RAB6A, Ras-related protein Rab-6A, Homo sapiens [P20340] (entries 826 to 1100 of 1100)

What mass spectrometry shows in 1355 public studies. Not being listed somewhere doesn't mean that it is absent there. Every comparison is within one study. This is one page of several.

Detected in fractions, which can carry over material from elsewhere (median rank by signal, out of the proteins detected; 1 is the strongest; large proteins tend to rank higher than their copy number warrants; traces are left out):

* HUVEC, extracellular matrix deposit: no. 180 of 1700 (1 study)
* apoptotic bodies, extracellular vesicles: no. 200 of 2200 (1 study)
* lung, soluble fraction: no. 210 of 2300 (1 study)
* breast adipose tissue, extracellular vesicles: no. 220 of 2300 (1 study)
* engineered vascular tissue, soluble extract: no. 410 of 8100 (1 study)
* frontal cortex, extracellular matrix: no. 140 of 900 (1 study)
* trophectoderm stem cells, extracellular vesicles: no. 220 of 2300 (1 study)
* H1299 cells, nuclear inclusions: no. 270 of 3300 (1 study)
* HEK293T cells, microsomes: no. 380 of 6400 (1 study)
* cerebral cortex, synaptoneurosomes: no. 370 of 5400 (1 study)
* brain, total lysate: no. 160 of 1100 (1 study)
* umbilical vein endothelial cells, mitochondria (Homo sapiens with Acinetobacter baumannii): no. 260 of 2600 (1 study)
* engineered vascular tissue, ECM-enriched extract (guanidine): no. 460 of 7800 (1 study)
* IMR-90 cells, soluble fraction: no. 440 of 7100 (1 study)
* urine, extracellular vesicles: no. 220 of 1700 (3 studies, 130 to 640)
* NCCIT cells, membranes: no. 320 of 3400 (1 study)
* umbilical vein endothelial cells, mitochondria: no. 310 of 2900 (1 study)
* seminal plasma, extracellular vesicles: no. 280 of 2200 (1 study)
* HT-29 cells, extracellular vesicles: no. 290 of 2300 (1 study)
* H69AR cells, membranes: no. 180 of 830 (1 study)
* HEK293 cells, soluble fraction: no. 400 of 4200 (1 study)
* fetal cortex cerebroids, soluble ECM fraction: no. 330 of 2800 (1 study)
* HPDE6-C7 cells, cell-derived extracellular matrix: no. 150 of 570 (1 study)
* skin, amyloid fibril extract: no. 270 of 1900 (1 study)
* fetal cortex cerebroids, cellular CHAPS-soluble fraction: no. 330 of 2700 (1 study)
* PNT2 cells, membranes: no. 360 of 3000 (1 study)
* N/TERT keratinocytes, cell surface: no. 370 of 2800 (1 study)
* subventricular zone, extracellular matrix: no. 190 of 700 (1 study)
* foreskin fibroblasts, cytoplasm: no. 540 of 5900 (1 study)
* HCT116 cells, nucleus: no. 460 of 4100 (2 studies, 400 to 520)
* BJ fibroblasts, protein aggregates: no. 280 of 1500 (1 study)
* HEK293T cells, mitochondria: no. 390 of 2800 (2 studies, 190 to 590)
* L363 cells, cell surface: no. 410 of 3000 (1 study)
* virions (Human betaherpesvirus 5 with Homo sapiens): no. 360 of 2300 (2 studies, 300 to 420)
* glioblastoma cells, mitochondria-associated membranes: no. 650 of 7500 (1 study)
* LoVo cells, extracellular vesicles: no. 340 of 2000 (1 study)
* T128 cells, cell surface: no. 400 of 2800 (1 study)
* red blood cells, membranes: no. 250 of 1100 (1 study)
* 16HBE14o- cells, extracellular vesicles: no. 270 of 1200 (1 study)
* fibroblasts, organelles: no. 640 of 6700 (1 study)
* fibroblasts, organelles (Homo sapiens with Murine respirovirus): no. 650 of 6700 (1 study)
* liver, microsomes: no. 500 of 3800 (1 study)
* dermal fibroblasts, extracellular matrix: no. 310 of 1400 (1 study)
* MDA-MB-231 cells, cytosol: no. 560 of 4200 (1 study)
* IMR-90 cells, insoluble fraction: no. 740 of 7300 (1 study)
* Ewing sarcoma xenograft tumors, plasma membrane (Homo sapiens with Mus musculus): no. 380 of 1800 (1 study)
* RPMI 8226 cells, cell surface: no. 450 of 2600 (2 studies, 330 to 580)
* bronchial epithelial cells, mucus: no. 560 of 4000 (1 study)
* HEK293 cells, mitochondria: no. 640 of 5200 (4 studies, 570 to 690)
* BEAS-2B cells, nucleus: no. 550 of 3600 (1 study)
* nasal epithelial cells, mucus: no. 580 of 4000 (1 study)
* KG-1a cells, SMA-resistant membranes: no. 500 of 2700 (1 study)
* K562 cells, mitochondria soluble fraction: no. 450 of 2200 (1 study)
* HUVEC, culture medium: no. 540 of 3100 (1 study)
* NCI-H358 cells in decellularized lung scaffold, extracellular matrix extract (Homo sapiens with Rattus norvegicus): no. 530 of 3000 (1 study)
* cerebral organoids, extracellular vesicles: no. 350 of 1300 (1 study)
* KE-37 cells, centrosomes: no. 540 of 3000 (1 study)
* PLB-985 cells, extracellular vesicles: no. 370 of 1400 (1 study)
* SK-BR-3 cells, membranes: no. 500 of 2500 (1 study)
* HEK293T cells, extracellular vesicles: no. 490 of 2300 (4 studies, 380 to 530)
* retinal pigment epithelium, mitochondria-enriched fraction: no. 660 of 4100 (1 study)
* AGS cells, extracellular vesicles (Homo sapiens with Helicobacter pylori): no. 410 of 1600 (1 study)
* pancreatic cancer cell lines, nucleus: no. 560 of 2800 (1 study)
* amniotic fluid, extracellular vesicles: no. 670 of 4100 (2 studies, 620 to 720)
* SK-N-AS cells, plasma membrane: no. 700 of 4400 (1 study)
* Caco-2 cells, membranes: no. 550 of 2600 (1 study)
* MIA PaCa-2 cells, membranes: no. 510 of 2300 (1 study)
* fibroblasts, mitochondria: no. 530 of 2300 (1 study)
* aorta, anion exchange late peak: no. 450 of 1700 (1 study)
* NCI-H358 tumoroids, extracellular matrix extract: no. 560 of 2500 (1 study)
* HEK293F cells, microsomes: no. 670 of 3500 (1 study)
* KM12L4a cells, culture medium: no. 600 of 2700 (1 study)
* PLB-985 cells, extracellular vesicles (Homo sapiens with Aspergillus fumigatus): no. 450 of 1500 (1 study)
* COLO 205 cells, culture medium: no. 550 of 2200 (1 study)
* HEK293F cells, cytoplasm: no. 880 of 5700 (1 study)
* Caco-2 cells, extracellular vesicles: no. 480 of 1700 (1 study)
* aorta, heparin cation exchange peak: no. 520 of 1900 (1 study)
* ARH-77 cells, cell surface: no. 600 of 2500 (1 study)
* PC-3 cells, membranes: no. 820 of 4600 (1 study)
* PC-3 cells, extracellular vesicles: no. 560 of 2100 (2 studies, 110 to 1000)
* RPE1 cells, chromatin: no. 850 of 4600 (1 study)
* MOLM-14 cells, extracellular vesicles: no. 670 of 2800 (1 study)
* brain microvascular endothelial cells, extracellular vesicles: no. 590 of 2200 (2 studies, 420 to 760)
* aorta, whole extract: no. 570 of 2000 (1 study)
* spinal cord, synaptoneurosomes: no. 950 of 5500 (1 study)
* MDA-MB-231 cells, nucleus: no. 870 of 4600 (1 study)
* MOLM-13 cells, mitochondria: no. 590 of 2100 (1 study)
* HEK293T cells, lysosomes: no. 690 of 2700 (1 study)
* brain, sarkosyl-insoluble fraction: no. 670 of 2500 (1 study)
* kidney organoids, cellular fraction: no. 920 of 4100 (1 study)
* liver, low-speed pellet: no. 860 of 3600 (1 study)
* glomerulus, cellular fraction: no. 680 of 2300 (1 study)
* pancreatic cancer cell lines, cell surface: no. 860 of 3600 (1 study)
* brain white matter, myelin: no. 980 of 4600 (1 study)
* Huh7 cells, cytoplasm: no. 1100 of 5700 (1 study)
* kidney organoids, extracellular matrix: no. 890 of 3500 (1 study)
* iPSC-derived cortical neurons, insoluble fraction: no. 850 of 3200 (1 study)
* AMO-1 cells, cell surface: no. 780 of 2600 (1 study)
* white matter, extracellular vesicles: no. 930 of 3500 (1 study)
* HCT116 cells, membranes: no. 980 of 3800 (1 study)
* LNCaP cells, extracellular vesicles: no. 1000 of 3800 (1 study)
* metastatic melanoma tissue, extracellular vesicles: no. 1300 of 6000 (1 study)
* K562 cells, lysosomes: no. 1000 of 3700 (1 study)
* HBEC34-KT cells, culture medium: no. 1300 of 5000 (1 study)
* iPSC-derived cardiac fibroblast matrix, decellularized extracellular matrix: no. 1400 of 5700 (1 study)
* naive pluripotent stem cells, chromatin: no. 1500 of 5600 (1 study)
* SW480 cells, culture medium: no. 1500 of 5100 (1 study)
* angular gyrus, sarkosyl-insoluble fraction: no. 2000 of 7500 (1 study)

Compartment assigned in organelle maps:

* Golgi apparatus, including endosome and lysosome: HCC827 cells, MCF7 cells, NCI-H322 cells, U251 cells
* endoplasmic reticulum (UniProt gives Golgi and cytoplasmic vesicle): MRC-5 cells
* golgi apparatus: liver, HEK293 cells

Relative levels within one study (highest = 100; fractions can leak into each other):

* cortical neurons 100, induced pluripotent stem cells 51, neural progenitor cells 44
* ME-1 cells 100, SET-2 cells 70, HEL92.1.7 cells 57, HL-60 cells 48, down to OCI-AML3 cells 21
* RPMI-7951 cells 100, SK-MEL-1 cells 84, SK-MEL-3 cells 78, G-361 cells 64, down to SH-4 cells 49
* COR-L24 cells 100, TT cells 96, SU.86.86 cells 86, KYSE-270 cells 49
* Hs 766T cells 100, PL45 cells 85, AsPC-1 cells 64, MIA PaCa-2 cells 33
* iPSC-derived endothelial cells 100, HUVEC 72, induced pluripotent stem cells 33
* fractions of trophectoderm stem cells: nanovesicles 100, extracellular vesicles 62, whole 42
* CAL-33 cells 100, Jurkat cells 68, HEK293T cells 52, SK-N-AS cells 41
* SNU-387 cells 100, HepG2 cells 26, PLC/PRF/5 cells 25, SNU-182 cells 25, down to PH5CH hepatocytes 13
* MCF7 cells 100, NCI-H1975 cells 76, K562 cells 76, BLM cells 64, down to NCI-H2030 cells 40
* Panc 10.05 cells 100, AsPC-1 cells 96, PANC-1 cells 76, SW1990 cells 50, down to MIA PaCa-2 cells 33
* SNU-387 cells 100, HepG2 cells 26, PLC/PRF/5 cells 26, SNU-182 cells 25, down to PH5CH cells 13
* NCI-H1437 cells culture medium 100, NCI-H23 cells culture medium 79, NCI-H1975 cells culture medium 38
* astrocytes 100, GIN28 cells 69, GIN31 cells 49, GIN8 cells 35
* CaOV3 cells 100, SK-OV-3 cells 100, KURAMOCHI cells 76, OVSAHO cells 63, down to ES-2 cells 37
* gastric tumor tissue 100, gastric tumor stroma 64, gastric tumor tissue immune cells 45
* fractions of HEK293T cells: REEP5-positive ER membrane vesicles 100, microsomes 23, whole 8
* fractions of HEK293T cells: SEC61b-positive ER membrane vesicles 100, microsomes 31, whole 14

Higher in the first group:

* human ASC/TERT1 adipose-derived mesenchymal stem cells carrying an empty vector; osteogenic induction for 14 days vs growth medium (day 0), mock control cells: 1.5x (n=3)
* sorted CD14++CD16- classical blood monocytes of adults; ARDS vs healthy control: 1.7x (n=4)
* primary chronic lymphocytic leukemia B cells from peripheral blood of patients, cultured ex vivo; 96 h after BCR stimulation vs before stimulation: 1.5x (n=6)
* differentiated epithelial cells of human colon organoids grown in vitro vs stem cells of human colon organoids grown in vitro; differentiated cells vs stem cells: 1.6x (n=3)
* cortical neurons differentiated from human induced pluripotent stem cells vs neural progenitor cells differentiated from human induced pluripotent stem cells; neurons vs neural progenitor cells: 2.2x (n=6)
* 10-week cortical organoids differentiated from human induced pluripotent stem cells vs human induced pluripotent stem cells (UCLiOO017-A-1 line); cortical organoids (IDMA medium) vs undifferentiated iPSCs: 5.5x (n=3)
* 10-week cortical organoids differentiated from human induced pluripotent stem cells vs human induced pluripotent stem cells (UCLiOO017-A-1 line); cortical organoids (BrainPhys medium) vs undifferentiated iPSCs: 6.7x (n=3)
* human neocortex-derived neuroepithelial stem cell cultures; 90 days of differentiation vs undifferentiated stem cells: 2.1x (n=3)
* FACS-sorted erythroid cells from in vitro differentiation of human CD34+ hematopoietic stem and progenitor cells; polychromatophilic stage vs late basophilic stage: 2.1x (n=4)
* microdissected parenchymal regions of pancreas from pancreatic ductal adenocarcinoma patients; neoplastic parenchyma vs histologically healthy acinar parenchyma: 1.9x (n=9)
* patient-derived GNS166 glioma stem cells cultured as adherent neural stem cell cultures; 5 µM FRB44 vs untreated: 1.9x (n=4)
* patient-derived GNS166 glioma stem cells cultured as adherent neural stem cell cultures; 5 µM FRB56 vs untreated: 1.6x (n=4)
* human HEK293T cells; cysteine-free medium vs complete medium (24 h): 1.7x (n=4)
* human HEK293T cells; MG132 vs DMSO in complete medium: 2.1x (n=4)
* human HEK293T cells; MG132 vs DMSO in cysteine-free medium: 4.1x (n=4)
* human HEK293T cells; MLN4924 vs DMSO in cysteine-free medium: 2.5x (n=4)
* CD34-positive hematopoietic stem cells from mobilized peripheral blood of healthy donors, expanded in vitro; 14 days on 3D PDMS scaffolds vs day 0: 1.6x (n=4)
* human HT-1080 fibrosarcoma cells; miR-940 overexpression vs control pre-miR transfection: 1.5x (n=4)
* human Huh7.5 hepatoma cells transduced with lentivirus; dengue virus 2 infection vs mock, in empty-vector control cells: 1.6x (n=5)
* human imBMEP-A immortalized bone marrow erythroid progenitor cells; day 7 vs day 0 of differentiation: 2.5x (n=8)
* proliferative early-passage human IMR90 lung fibroblasts; serum starvation (0.01% FBS, 1 day) vs complete medium: 1.7x (n=3)
* induced hepatocytes differentiated from human iPSCs in culture vs human induced pluripotent stem cells; induced hepatocytes vs iPSCs, both control: 2x (n=5)
* human hiPSC-derived Ngn2-induced neurons vs human hiPSCs; Ngn2-induced neurons (18 days) vs hiPSCs: 6.4x (n=2)
* H9 human embryonic stem cells differentiating into induced neurons by NGN2 induction; day 8 vs day 0 of neuronal differentiation: 1.5x (n=2)
* H9 human embryonic stem cells differentiating into induced neurons by NGN2 induction; day 10 vs day 0 of neuronal differentiation: 1.7x (n=2)
* H9 human embryonic stem cells differentiating into induced neurons by NGN2 induction; day 12 vs day 0 of neuronal differentiation: 1.8x (n=2)
* human iPSC-derived NGN2-induced glial-free excitatory neurons (igNeurons) differentiated from iPSCs; 9 days of differentiation vs undifferentiated iPSCs: 4.8x (n=3)
* human iPSC-derived NGN2-induced glial-free excitatory neurons (igNeurons) differentiated from iPSCs; day 40 neurons vs undifferentiated iPSCs: 3.7x (n=3)
* human H9 embryonic stem cell-derived induced neurons at day 20 of differentiation; ATG12 knockout vs wild type: 1.4x (n=4)
* human iPSC-derived cells carrying doxycycline-inducible NGN2, cultured feeder-free; day 7 of neuronal induction vs undifferentiated iPSCs: 3x (n=3)
* human iPSC-derived cells carrying doxycycline-inducible NGN2, cultured feeder-free; day 14 of neuronal induction vs undifferentiated iPSCs: 3.2x (n=3)
* human iPSC-derived cardiomyocytes; day 60 vs day 5 of maturation, wild type: 6.5x (n=3)
* human iPSC-derived cardiomyocytes; day 60 vs day 5 of maturation, cTnC D65A mutant: 2.7x (n=3)
* human iPSC-derived endothelial cells vs human induced pluripotent stem cells; iPSC-derived endothelial cells (day 21) vs undifferentiated iPSCs: 2.7x (n=3)
* human induced pluripotent stem cells differentiated into keratinocytes in culture; day 17 of differentiation vs day 0: 2.7x (n=5)
* human KOLF2.1J iPSCs differentiated into neurons in culture; day 7 of neuronal differentiation vs undifferentiated iPSCs: 2.6x (n=5)
* human KOLF2.1J iPSCs differentiated into neurons in culture; day 10 of neuronal differentiation vs undifferentiated iPSCs: 2.8x (n=5)
* human KOLF2.1J iPSCs differentiated into neurons in culture; day 14 of neuronal differentiation vs undifferentiated iPSCs: 2.8x (n=5)
* human KOLF2.1J iPSCs differentiated into neurons in culture; day 21 of neuronal differentiation vs undifferentiated iPSCs: 3x (n=5)
* human KOLF2.1J iPSCs differentiated into neurons in culture; day 28 of neuronal differentiation vs undifferentiated iPSCs: 2.4x (n=5)
* human NGN3-inducible iPSC-derived neurons (NGN3m line) differentiated in culture; day 5 vs day 0 of doxycycline-induced NGN3 differentiation: 1.6x (n=3)
* human NGN3-inducible iPSC-derived neurons (NGN3m line) differentiated in culture; day 5 vs day 3 of doxycycline-induced NGN3 differentiation: 2.1x (n=3)
* human Ff-I01 iPSCs differentiated into hepatocyte-like cells in 2D culture; day 11 of differentiation vs day 0 iPSCs: 1.3x (n=3)
* human Ff-I01 iPSCs differentiated into hepatocyte-like cells in 2D culture; day 13 of differentiation vs day 0 iPSCs: 2.4x (n=3)
* human Ff-I01 iPSCs differentiated into hepatocyte-like cells in 2D culture; day 17 of differentiation vs day 0 iPSCs: 4.5x (n=2)
* human Ff-I01 iPSCs differentiated into hepatocyte-like cells in 2D culture; day 21 of differentiation vs day 0 iPSCs: 3.3x (n=3)
* lysosomes isolated by Lyso-IP from human K562 CRISPRi cells (total lysosomal extract); ATP6V1E1 knockdown vs non-targeting control: 1.8x (n=3)
* immortalized human KM155C25 skeletal muscle satellite cells; differentiation day 3 (72 h) vs proliferating myoblasts (day -1): 1.3x (n=3)
* immortalized human KM155C25 skeletal muscle satellite cells; differentiation day 4 (96 h) vs proliferating myoblasts (day -1): 1.5x (n=3)
* human LNCaP cells grown in charcoal-stripped serum medium; 10 nM R1881 vs ethanol vehicle: 1.9x (n=3)
* human LNCaP cells; compound T (48 h) vs DMSO: 1.5x (n=3)
* human LUHMES cells differentiated towards neurons in culture; day 15 of differentiation vs day 0, wild type: 3.9x (n=3)
* airway cells laser-microdissected from human lung tissue sections; fibrotic uninvolved airways vs non-fibrotic control airways: 2.1x (n=6)
* airway cells laser-microdissected from human lung tissue sections; fibrotic honeycomb airways vs non-fibrotic control airways: 2.8x (n=6)
* human MCF10A cells; TGF-β1 (10 days) vs untreated: 1.4x (n=2)
* human MCF7 breast cancer cells; long-term estrogen-deprived (LTED) vs parental, both serum-starved and unstimulated: 1.5x (n=3)
* human MCF7 breast cancer cells; long-term estrogen-deprived (LTED) cells in their own estrogen-free medium vs parental cells in normal medium: 1.5x (n=3)
* human MCF7 breast cancer cells; long-term estrogen deprivation vs parental regular medium: 1.6x (n=3)
* human MDA-MB-231 breast cancer cells; palbociclib (7 days) vs DMSO, in serum-containing medium: 1.8x (n=2)
* human MDA-MB-231 breast cancer cells; palbociclib (7 days) vs DMSO, serum-free medium for the last 24 h: 1.5x (n=3)
* serum-free culture medium of human MDA-MB-231 breast cancer cells; palbociclib (7 days) vs DMSO: 1.4x (n=3)
* WHO grade I meningioma tumour tissue from patients; formalin-fixed paraffin-embedded vs fresh frozen preservation: 3.5x (n=8)
* human MO3.13 oligodendroglial cell line; PMA vs untreated: 1.6x (n=3)
* iPSC-derived neural stem cells from human donors; 3D neurosphere culture vs 2D monolayer culture: 1.5x (n=5)
* human OMM2.5 uveal melanoma cells expressing Cas9 with a doxycycline-inducible CDS2 sgRNA; doxycycline-induced CDS2 knockout vs DMSO vehicle: 1.5x (n=3)
* human ReNcell neural stem cells differentiated into neurons; day 8 vs day 0 of neuronal induction, 2D culture: 1.5x (n=2)
* human ReNcell neural stem cells differentiated into neurons; day 18 vs day 0 of neuronal induction, 2D culture: 1.6x (n=2)
* human ReNcell neural stem cells differentiated into neurons; day 8 vs day 0 of neuronal induction, 3D culture: 1.5x (n=2)
* human ReNcell neural stem cells differentiated into neurons; day 18 vs day 0 of neuronal induction, 3D culture: 1.6x (n=2)
* in vitro differentiated human SGBS adipocytes; 10 µM TBBPA vs DMSO (8 days): 1.7x (n=4)
* human SH-SY5Y neuroblastoma cells; FT671 vs DMSO, undifferentiated: 1.6x (n=3)
* human SH-SY5Y neuroblastoma cells; retinoic acid in 10% FBS for 6 days vs undifferentiated: 1.6x (n=3)
* full-thickness skin biopsies from leg wounds of healthy older adults; 7 days after wounding vs 1 day after wounding: 1.3x (n=14)
* culture supernatant of human THP-1 cells; TNF plus cycloheximide (24 h) vs before treatment: 5.2x (n=4)
* tissue-engineered human veins; reconditioning with whole blood vs decellularized: 1.5x (n=15)

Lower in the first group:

* primary human brain astrocytes cultured from healthy cortical tissue; SARS-CoV-2 infection vs mock: 1.4x (n=3)
* primary human brain astrocytes cultured from healthy cortical tissue; HIV-1 and SARS-CoV-2 co-infection vs mock: 1.3x (n=3)
* primary B cells isolated from human peripheral blood and cultured; EBV infection (4 days) vs uninfected: 1.6x (n=3)
* primary B cells isolated from human peripheral blood and cultured; EBV infection (7 days) vs uninfected: 1.5x (n=3)
* primary B cells isolated from human peripheral blood and cultured; EBV infection (14 days) vs uninfected: 1.4x (n=3)
* human HT-29 colorectal adenocarcinoma cells; 25 µM mitragynine (24 h) vs DMSO vehicle: 1.8x (n=5)
* day-12 induced neurons derived from human H9 embryonic stem cells; FAM134A/B/C, TEX264 and CCPG1 quintuple knockout vs wild type: 1.4x (n=3)
* day-12 induced neurons derived from human H9 embryonic stem cells; CCPG1 loss added to FAM134A/B/C and TEX264 quadruple knockout (quintuple vs quadruple knockout): 1.4x (n=3)
* human induced pluripotent stem cells 201B7 vs human dermal fibroblasts HDF1388 in culture; iPSC 201B7 vs parental dermal fibroblasts: 2.5x (n=3)
* infrarenal abdominal aorta tissue from human adults; aneurysm tissue without thrombus vs control aorta: 1.7x (n=5)
* human MCF-7 breast cancer cells FACS-sorted from 3D spheroids; co-culture with neural progenitor cells vs spheroids alone: 1.3x (n=4)
* laser-microdissected cells from formalin-fixed prostate tissue of a patient with signet ring cell carcinoma; signet ring carcinoma cells vs non-cancerous epithelial cells: 1.5x (n=3)
* human induced pluripotent stem cell-derived retinal pigment epithelium monolayers; 48 h after enzymatic dissociation vs undissociated monolayer: 1.3x (n=3)
* human SH-SY5Y neuroblastoma cells infected with Trypanosoma cruzi; ST8Sia2 siRNA silencing vs transfection reagent alone, both infected with T. cruzi: 1.6x (n=3)
* formalin-fixed paraffin-embedded testis biopsies from men with azoospermia; Sertoli cell only syndrome vs obstructive azoospermia with normal spermatogenesis: 2x (n=9)

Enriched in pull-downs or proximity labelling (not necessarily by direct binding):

* anti-HA pull-downs from human A549 cells expressing HA-tagged viral proteins; HA-SARS-CoV-2 ORF3 pull-down vs control pull-down: 7.7x (n=4)
* anti-His pull-downs from human A549 lung carcinoma cells transfected with GFP-His-tagged constructs; NCAP-GFP-His pull-down vs GFP-His alone, both after 100 µM arsenite for 1 h: quantified only in NCAP, arsenite (n=3)
* anti-HA pull-downs of ER-enriched post-mitochondrial fractions from human A549 cells; calnexin-HA pull-down vs untagged-cell pull-down, mock-infected: 2.1x (n=6)
* anti-HA pull-downs of lysate from human BT549 breast cancer cells; HA-Ub-PA probe pull-down vs no-probe control: 2.6x (n=2)
* streptavidin pull-downs of mitochondrial fractions from human cultured cells expressing TurboID (BF) fusions; NDUFA9 pull-down vs mitochondrial-targeted control, empty vector, DMSO: 2.1x (n=3)
* anti-V5 nanobody pull-downs from Toxoplasma gondii ME49-infected human foreskin fibroblasts; V5-MOSPD2 pull-down vs untagged control pull-down: quantified only in V5-MOSPD2 bait (n=2)
* immunoprecipitates from DSP-crosslinked human HCT116 cells; anti-Protrudin immunoprecipitation vs no-antibody control: 4.3x (n=3)
* BirA*-FLAG bait BioID streptavidin pull-downs from human Flp-In T-REx 293 cells; Kir2.1 Δ314-315 mutant BioID vs transmembrane control BioID: 2.9x (n=3)
* Strep-Tactin pull-downs from human HEK293 cells with doxycycline-induced tagged protein expression; SLC12A6 pull-down vs GFP-SH control pull-down: 2200x (n=2)
* anti-FLAG pull-downs of mitochondria from human HEK293 Flp-In T-REx cells; FLAG-TOM20 pull-down vs control pull-down: 2.8x (n=4)
* anti-FLAG pull-downs from human HEK293T cells co-expressing PLD3 and FICD; PLD3-FLAG pull-down vs untagged PLD3 control: 7.9x (n=3)
* anti-FLAG pull-downs from mitochondria of human HEK293T cells; TOMM22-FLAG pull-down vs empty vector pull-down: 2.4x (n=4)
* StcE E447D mucin pull-downs from human K562 leukemia cell lysate vs human K562 leukemia cell lysate; StcE E447D pull-down vs unenriched lysate: 17x (n=3)
* streptavidin pull-downs of biotinylated proteins from human MRC-5/hTERT lung fibroblasts expressing TurboID fusions; STAT1-TurboID vs TurboID-GFP, no IFN-α2: quantified only in STAT1 0 min (n=3)
* StcE E447D mucin pull-downs from human OVCAR-3 ovarian cancer cell lysate vs human OVCAR-3 ovarian cancer cell lysate; StcE E447D pull-down vs unenriched lysate: 14x (n=3)
* streptavidin pull-downs of biotinylated proteins from human umbilical vein endothelial cells (HUVEC); Rab27a-APEX2 pull-down vs NES-APEX2 pull-down: 3.6x (n=3)
* streptavidin pull-downs of biotinylated proteins from human umbilical vein endothelial cells (HUVEC); Rab3b-APEX2 pull-down vs NES-APEX2 pull-down: 4.7x (n=3)

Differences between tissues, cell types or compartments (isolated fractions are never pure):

* Homo sapiens A549 cells; late vs early endosomes, infected without amphotericin B: 2.2x higher (n=3)
* Homo sapiens cultured cells; nucleus vs cytoplasm in mock-infected cells: 1.6x lower (n=4)
* conditioned medium of human DiFi colorectal cancer cells; supermeres vs extracellular vesicle pellet, 2D culture: 3.8x lower (n=3)
* Homo sapiens; fibroblasts vs iPSCs: 1.5x higher (n=3)
* Homo sapiens foreskin fibroblasts; nuclear vs cytoplasmic fraction, mock-infected: 2.6x lower (n=3)
* Homo sapiens; tumor cell regions vs cancer-associated fibroblast regions: 1.5x higher (n=3)
* Homo sapiens HEK293F cells; nuclear fraction vs cytoplasmic fraction: 1.9x lower (n=4)
* human HEK293T cells expressing cleavable epitope-tagged REEP5; microsomes vs cell lysate: 2.6x higher (n=3)
* human HEK293T cells expressing cleavable epitope-tagged SEC61b; microsomes vs cell lysate: 2.1x higher (n=3)
* Homo sapiens; HepG2 cells vs PH5CH hepatocytes: 2x higher (n=3)
* Homo sapiens; Huh-7 Lunet hepatoma cells vs HEK293 cells: 1.7x higher (n=4)
* Homo sapiens; HUVECs vs iPSCs: 2x higher (n=3)
* Homo sapiens iPSC-derived cortical neurons; neurites vs somata, wild-type ZNF804A: 2.2x higher (n=5)
* Homo sapiens; liver sinusoidal endothelial cells vs hepatocytes: 1.5x lower (n=3)
* Homo sapiens; MCF-7 vs HEK293 cells: 2.2x higher (n=3)
* Homo sapiens; SCC-25 cells vs HSC-6 cells: 9.3x higher (n=3)
* Homo sapiens; skull vs pelvis: 1.5x higher (n=15)
* human SW480 colorectal cancer cells; small extracellular vesicles vs cell lysate: 9.5x higher (n=3)
* human SW480 colorectal cancer cells; large extracellular vesicles vs cell lysate: 6.5x higher (n=3)
* human SW480 colorectal cancer cells; small membrane-bound remnants vs cell lysate: 3x higher (n=3)
* human SW620 colorectal cancer cells; small extracellular vesicles vs cell lysate: 5.2x higher (n=3)
* human SW620 colorectal cancer cells; large extracellular vesicles vs cell lysate: 3.2x higher (n=3)
* human SW620 colorectal cancer cells; small membrane-bound remnants vs cell lysate: 2.2x higher (n=3)
* Homo sapiens trophectoderm stem cells; extruded nanovesicles vs whole cell lysate: 2x higher (n=5)
* Homo sapiens trophectoderm stem cells; extracellular vesicles vs whole cell lysate: 1.5x higher (n=6)
* laser-microdissected formalin-fixed post-mortem human brain tissue; white matter vs cortex in control brain: 2.3x higher (n=3)

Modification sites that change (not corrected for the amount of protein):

* S184 phosphorylation (P20340): human BL-2 Burkitt lymphoma cells; 30 min anti-IgM stimulation vs unstimulated, both with DMSO solvent: 1.5x lower (n=2)
* S184 phosphorylation (P20340): washed blood platelets from healthy adult volunteers; CRP-XL (10 µg/ml, 5 min) vs resting: 1.5x lower (n=5)
* S184 phosphorylation (P20340): human cardiac myocytes (HCM) in culture; 10% serum (10 min) vs untreated: 1.8x lower (n=4)
* S184 phosphorylation (P20340): human OVCAR-8 ovarian cancer cells; brigatinib (2.5 µM, 1 h) vs untreated: 1.5x lower (n=3)
* S184 phosphorylation (P20340): human OVCAR-8 ovarian cancer cells; brigatinib (2.5 µM, 24 h) vs untreated: 1.5x lower (n=3)
* S184 phosphorylation (P20340): human pancreatic ductal adenocarcinoma cells; copanlisib plus subasumstat (24 h) vs vehicle control (24 h): 2x higher (n=3)
* S2 phosphorylation (P20340): human HepG2 cells; 10% serum (10 min) vs untreated: 3.8x lower (n=4)
* S2 phosphorylation (P20340): human Jurkat T cells; activation for 6 h vs unstimulated: 1.6x lower (n=3)
* S2 phosphorylation (P20340): human Jurkat T cells; activation for 18 h vs unstimulated: 1.9x lower (n=3)
* S2 phosphorylation (P20340): human pluripotent stem cells differentiating into cerebral organoids; 4 days vs 0 min of differentiation: 1.4x lower (n=4)
* S2 phosphorylation (P20340): human SW-480 colorectal adenocarcinoma cells; LB-100 (4 µM, 12 h) vs untreated: 1.8x higher (n=4)
* T3 phosphorylation (P20340): human SW-480 colorectal adenocarcinoma cells; LB-100 (4 µM, 12 h) vs untreated: 1.9x higher (n=4)
* T54 phosphorylation (P20340): washed blood platelets from healthy adult volunteers; CRP-XL (10 µg/ml, 5 min) vs resting: 2.2x higher (n=5)